== Glutamyl-valine ==

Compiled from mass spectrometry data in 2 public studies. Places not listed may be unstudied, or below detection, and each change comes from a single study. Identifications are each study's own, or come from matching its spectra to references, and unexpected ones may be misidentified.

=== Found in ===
- bulb (Allium sativum) | 1 study
- duodenum (Canis lupus familiaris) | 1 study
- ileum (Canis lupus familiaris) | 1 study
- colon (Canis lupus familiaris) | 1 study
- rectum (Canis lupus familiaris) | 1 study
- fruit (Fragaria x ananassa) | 1 study
- leaf (Lactuca sativa) | 1 study
- fruit (Malus domestica) | 1 study
- leaf (Ocimum basilicum) | 1 study
- fruit (Solanum lycopersicum) | 1 study

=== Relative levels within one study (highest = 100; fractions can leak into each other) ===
- Canis lupus familiaris: ileum 100, duodenum 84, colon 15, rectum 11